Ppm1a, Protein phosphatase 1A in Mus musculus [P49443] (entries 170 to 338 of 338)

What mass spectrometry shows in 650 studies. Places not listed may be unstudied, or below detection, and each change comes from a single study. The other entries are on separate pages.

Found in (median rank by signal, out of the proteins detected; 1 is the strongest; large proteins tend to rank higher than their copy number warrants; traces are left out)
- muscle stem cells — #2100 of 5900 (2 studies, 1700 to 2500)
- mini-oocytes — #2200 of 6000 (1 study)
- colon — #1700 of 3700 (10 studies, middle half 1400 to 1700)
- mast cells — #2300 of 6600 (1 study)
- CGR8 cells — #2200 of 6000 (1 study)
- hippocampal CA pyramidal cell layer — #1700 of 3800 (1 study)
- IMG microglial cells — #2500 of 7700 (2 studies)
- 2-cell embryo — #1300 of 2200 (1 study)
- MII oocytes — #2100 of 5200 (2 studies, 1700 to 2500)
- bone marrow inflammatory monocytes — #2400 of 6700 (1 study)
- pancreas — #2500 of 7400 (2 studies, 2300 to 2700)
- kidney (Mus musculus with Mouse kidney parvovirus) — #1300 of 2100 (1 study)
- cecum — #1900 of 4200 (1 study)
- medial prefrontal cortex — #1400 of 2400 (1 study)
- E0771 cells — #2300 of 6000 (1 study)
- embryonic fibroblasts — #2400 of 6400 (21 studies, middle half 1800 to 3000)
- testis — #2200 of 5500 (8 studies, middle half 1900 to 2400)
- MutuDC cells — #2400 of 6400 (1 study)
- CD8+ T cells — #2500 of 6700 (11 studies, middle half 2300 to 3400)
- B cells — #2500 of 6800 (2 studies, 2100 to 2800)
- NCU10K cells — #1800 of 3600 (1 study)
- lung tumor — #2000 of 4400 (1 study)
- splenic red pulp macrophages — #2400 of 6400 (1 study)
- abscess interface (Mus musculus with Staphylococcus aureus) — #1400 of 2200 (1 study)
- MIN6 cells — #1700 of 3000 (1 study)
- reprogrammed hepatocytes — #1900 of 3800 (1 study)
- preosteoclasts — #2300 of 5600 (1 study)
- C2C12 myotubes — #1900 of 3700 (4 studies, 1600 to 4300)
- head — #2300 of 5800 (1 study)
- cardiac outflow tract — #2400 of 6200 (1 study)
- calvarial osteoblasts — #2200 of 4800 (1 study)
- blood myeloid cells — #2400 of 6000 (1 study)
- cytotoxic T cells — #2500 of 6600 (5 studies, 1600 to 3100)
- dentate gyrus granule cell layer — #1900 of 3700 (1 study)
- saliva — #1600 of 2700 (1 study)
- leukemia stem cells — #2400 of 6100 (2 studies, 2100 to 2800)
- blood progenitor cells — #2900 of 8300 (1 study)
- immortalized bone marrow-derived macrophages — #2300 of 5100 (3 studies, 1700 to 2900)
- posterior presomitic mesoderm — #2700 of 7400 (1 study)
- sublingual gland — #2000 of 3900 (1 study)
- glomerular endothelial cells — #2000 of 4000 (1 study)
- back skin — #1900 of 3600 (1 study)
- anterior presomitic mesoderm — #2800 of 7500 (1 study)
- embryo — #2400 of 5400 (2 studies, 2000 to 2700)
- N9 microglia — #2600 of 6300 (1 study)
- Neuro-2a cells — #2400 of 5200 (2 studies, 1800 to 2900)
- Th2 cells — #2800 of 7200 (2 studies, 2300 to 3200)
- somites — #2800 of 7500 (1 study)
- macrophages — #2400 of 5500 (2 studies, 1900 to 3000)
- submandibular gland — #2100 of 3900 (1 study)
- mesangial cells — #2000 of 3500 (1 study)
- brain endothelial cells — #2300 of 4900 (4 studies, 1800 to 2700)
- prostate — #1800 of 3100 (2 studies, 1800 to 1900)
- lymph node T cells — #2800 of 7000 (1 study)
- CD4+ T cells — #2800 of 7100 (7 studies, 2000 to 4100)
- oocytes and preimplantation embryos — #1700 of 2600 (1 study)
- intestinal organoids — #2300 of 4600 (1 study)
- LM3 cells — #2600 of 5800 (1 study)
- lens — #1900 of 3100 (2 studies)
- 1-cell embryo — #1700 of 2500 (1 study)
- cortical GFP-negative cells — #2400 of 4700 (1 study)
- lineage-negative bone marrow cells — #2200 of 4000 (1 study)
- induced regulatory T cells — #2200 of 3800 (1 study)
- activated splenocytes — #2500 of 5000 (1 study)
- cerebrospinal fluid — #1900 of 2800 (1 study)
- RAW264.7 cells — #2600 of 5300 (3 studies, 2600 to 3500)
- liver endothelial cells — #2300 of 4100 (1 study)
- iKras PDAC cells — #2600 of 5100 (1 study)
- NIH-3T3 cells — #2500 of 4900 (7 studies, 1600 to 3100)
- mIMCD3 cells — #2700 of 5400 (1 study)
- blood basophils — #2200 of 3700 (1 study)
- retinal progenitor cells — #2600 of 4700 (1 study)
- ML-1 cells — #3100 of 7000 (1 study)
- BMA3.1A7 cells — #2800 of 5500 (1 study)
- alveolar macrophages — #2400 of 4000 (1 study)
- MEF cells — #2700 of 5100 (1 study)
- AML cells — #2900 of 5600 (1 study)
- B16 cells — #2900 of 5600 (1 study)
- cancer-associated fibroblasts — #2900 of 5500 (1 study)
- J774A.1 cells — #3000 of 5900 (1 study)
- colon epithelium (Mus musculus with Citrobacter rodentium) — #3100 of 6300 (1 study)
- bEnd.3 cells — #2800 of 5300 (2 studies)
- activated B cells — #3400 of 7800 (2 studies, 2700 to 4100)
- hematopoietic progenitor cells — #3200 of 6600 (1 study)
- round spermatids — #3200 of 6100 (2 studies, 2100 to 4300)
- MH22a cells — #3300 of 6300 (1 study)
- AML12 cells — #2700 of 4100 (3 studies, 1700 to 3100)
- small intestine epithelium — #2700 of 4200 (2 studies, 2500 to 3000)
- pancreatic epithelial cells — #3100 of 5400 (1 study)
- CLU177 cells — #2800 of 4100 (1 study)
- preMegE bone marrow progenitors — #2900 of 4200 (1 study)
- T cells — #3800 of 6800 (2 studies, 3600 to 4000)
- Hoxb8 progenitor cells — #3300 of 4800 (1 study)
- spermatocytes — #4100 of 7000 (1 study)
- hepatoma cells — #4600 of 8600 (1 study)
- γδT17 cells — #3900 of 6100 (1 study)
- spermatogonia — #4400 of 7300 (1 study)

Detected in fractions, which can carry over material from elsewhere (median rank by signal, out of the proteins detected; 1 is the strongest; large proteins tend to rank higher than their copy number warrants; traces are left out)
- hippocampus, cytosol — #490 of 7800 (1 study)
- cerebral cortex, cytosol — #510 of 8200 (1 study)
- liver, post-nuclear supernatant — #660 of 3800 (1 study)
- cerebral cortex, synaptoneurosomes — #1000 of 8600 (1 study)
- brain microvessels, microvascular fragments — #1200 of 9100 (1 study)
- heart left ventricle, soluble fraction — #760 of 3800 (1 study)
- liver, cytoplasm — #1000 of 6600 (1 study)
- cerebral cortex, synaptosomes — #1100 of 6400 (2 studies, 980 to 1200)
- liver, nuclear extract — #1200 of 6500 (1 study)
- kidney, nuclear extract — #1200 of 7200 (1 study)
- heart, membranes — #1100 of 4900 (1 study)
- gonadal white adipocytes, culture medium — #1400 of 6900 (1 study)
- hippocampus, synaptosomes — #1200 of 5000 (3 studies, 1200 to 1400)
- mesothelial cells, cytosol — #1200 of 4200 (1 study)
- bone marrow, cytoplasm — #1600 of 7300 (1 study)
- brain, synaptoneurosomes — #1200 of 4300 (1 study)
- gastrocnemius muscle, soluble fraction — #1300 of 4300 (1 study)
- stem cells, chromatin — #1300 of 4300 (1 study)
- lung, nuclear extract — #1800 of 7400 (1 study)
- striatum, synaptosomes — #2300 of 7800 (1 study)

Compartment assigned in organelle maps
- cytosol — E14TG2a cells
- cytoplasm — liver

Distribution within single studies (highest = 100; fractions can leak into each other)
- brain 100, liver 70, kidney 46
- morula 100, 4-cell embryo 65, 8-cell embryo 63, blastocyst 59, down to MII oocytes 27
- gonadal adipose tissue 100, brain 85, subcutaneous white adipose tissue 77, heart 72, down to spleen 35
- fractions of neural stem cells: cytosol 100, whole 69, nucleus 18
- fractions of 4T1 cells: large extracellular vesicles 100, 2800 g pellet 85, blebbisomes 56, small extracellular vesicles 50, down to motile vesicles 24

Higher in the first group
- primary B cells from mouse lymph nodes, activated in culture; rapamycin vs no rapamycin, both with anti-IgM + anti-CD40 + IL-4: 1.7-fold (n=3)
- blastocysts from C57BL/6J female x PWK/PhJ male mice, cultured in vitro from 8-cell embryos vs full-grown oocytes of C57BL/6J female mice; blastocyst vs full-grown oocyte: 3-fold (n=2)
- mouse embryonic stem cells (E14TG2a) differentiated towards epiblast-like cells; 48 h of epiblast-like cell induction vs untreated: 1.6-fold (n=4)
- mouse E14Tg2a embryonic stem cells; 2iL to serum/LIF for 3 days vs 2iL: 1.7-fold (n=3)
- mouse E14Tg2a embryonic stem cells; 2iL to serum/LIF for 7 days vs 2iL: 2.1-fold (n=3)
- mini-gut organoids grown from mouse Lgr5+ intestinal stem cells in Matrigel; differentiated enterocyte-like state (Wnt inhibition with IWP-2) vs crypt-like state (Wnt stimulation with CHIR99021): 2.3-fold (n=3)
- mini-gut organoids grown in Matrigel from mouse Lgr5+ intestinal stem cells; differentiated (Wnt inhibition, IWP-2) vs crypt-like (Wnt stimulation, CHIR99021): 2.3-fold (n=3)
- mouse oocytes and preimplantation embryos; late 2-cell embryo vs late 1-cell embryo: 1.5-fold (n=3)
- neocortex lysate of CD-1 mice; E15.5 vs E14: 1.5-fold (n=3)
- sorted male germ cells from mouse testis; round spermatids vs late diplotene spermatocytes: 3-fold (n=3)
- triceps muscle of mice; exercise training vs sedentary: quantified only in Trained (n=5)

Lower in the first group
- CD8+ T cells from wild-type mice; CD3/CD28 stimulation for 48 h vs not stimulated, Foxk1 knockout: 1.6-fold (n=4)
- decellularized extracellular matrix of colon from mice; DSS colitis day 10 vs healthy: 2.3-fold (n=5)
- EpCAM+ colonic epithelial cells sorted from distal colon of C57BL/6 mice; wild-type C. rodentium-attached cells (6 dpi) vs uninfected: 1.8-fold (n=3)
- EpCAM+ colonic epithelial cells sorted from distal colon of C57BL/6 mice; CRM12 C. rodentium-attached cells (6 dpi) vs uninfected: 1.8-fold (n=3)
- in vitro activated cytotoxic T lymphocytes from mouse, maintained in IL-2; Usp30 knockout vs wild type, IL-2 maintained: 1.6-fold (n=4)
- mouse embryonic fibroblasts and early iPSC colonies during reprogramming with Yamanaka factors; CYLD-deficient vs wild-type, day 3 of reprogramming: 2.2-fold (n=3)
- mouse embryonic fibroblasts and early iPSC colonies during reprogramming with Yamanaka factors; CYLD-deficient vs wild-type, day 4 of reprogramming: 2.8-fold (n=3)
- epididymal visceral white adipose tissue of mice; 8 weeks high-fat diet vs 8 weeks regular chow: 2.3-fold (n=5)
- epididymal visceral white adipose tissue of mice; 4 weeks high-fat diet then 4 weeks chow vs 8 weeks regular chow: 3.2-fold (n=5)
- mouse embryonic stem cell-derived gastruloids; 96 h vs 0 h: 1.8-fold (n=3)
- mouse embryonic stem cell-derived gastruloids; 120 h vs 0 h: 1.8-fold (n=3)
- livers of 5-week-old HyD-LIR flox/flox mice; hepatocyte-specific HyD-LIR-Venus expression (Alb-Cre) vs HyD-LIR flox/flox control without Cre: 1.7-fold
- liver of C57BL/6N-background mice; Apc/Smad4 intestinal cancer cachexia vs wild-type littermates, males: 1.3-fold (n=2)
- liver of mice; liver-specific Lonp1 knockout vs wild type: 1.6-fold (n=3)
- mouse embryonic fibroblast (MEF) cells; osmotic stress (sucrose 450 mosm/L, 24 h) vs control medium, both mock transfected: 1.7-fold (n=5)
- mouse embryonic fibroblast (MEF) cells; osmotic stress (sucrose 450 mosm/L, 24 h) vs control medium, both Bpgm knockdown: 2.3-fold (n=5)
- mouse NIH-3T3 fibroblasts; valinomycin vs vehicle: 2.2-fold (n=3)
- subcutaneous white adipose tissue of adult male C57BL/6 mice; high-fat diet vs control diet: 1.5-fold (n=6)

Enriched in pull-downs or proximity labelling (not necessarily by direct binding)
- anti-AP-2α pull-downs from embryonic mouse telencephalon (cortex) lysates vs anti-IgG pull-downs from embryonic mouse telencephalon (cortex) lysates; AP-2α pull-down vs control IgG: quantified only in AP-2α pull-down (n=5)
- chromatin immunoprecipitates from formaldehyde-crosslinked liver of C57BL/6N mice; BMAL1 pull-down vs IgG control, ZT7: 9.6-fold (n=4)

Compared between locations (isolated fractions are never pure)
- extracellular vesicles from mouse 4T1 breast cancer cells; MoVes vs large EVs: 4.9-fold lower (n=3)
- Mus musculus; brain capillary fraction vs whole brain lysate: 9.5-fold lower (n=4)
- Mus musculus; isolated brain endothelial cells vs full brain tissue: 2.4-fold lower (n=4)
- fractions of E14 mouse embryonic stem cells; nuclear extract vs cytosolic fraction: 3.3-fold lower (n=2)
- Mus musculus; kidney vs brain: 2.2-fold lower (n=2)
- Mus musculus; kidney vs brain: 1.6-fold lower (n=2)
- Mus musculus; liver vs brain: 1.4-fold lower (n=2)
- Mus musculus nuclear extract; lung vs liver, ZT10: 3.1-fold lower (n=3)
- mouse neural stem cells; nucleus vs whole cell input: 3.7-fold lower (n=4)
- mouse neural stem cells; nucleus vs cytosol: 5.6-fold lower (n=4)
- Mus musculus; sorted mast cells vs total peritoneal exudate cells: 1.6-fold higher (n=6)
- heart tissue of mice; right atrium vs right ventricle: 1.6-fold lower (n=3)
- soleus muscle of mice, dissected into parts; tendon vs central muscle: 3.2-fold lower (n=4)
- soleus muscle of mice, dissected into parts; tendon vs muscle-tendon junction: 2.6-fold lower (n=4)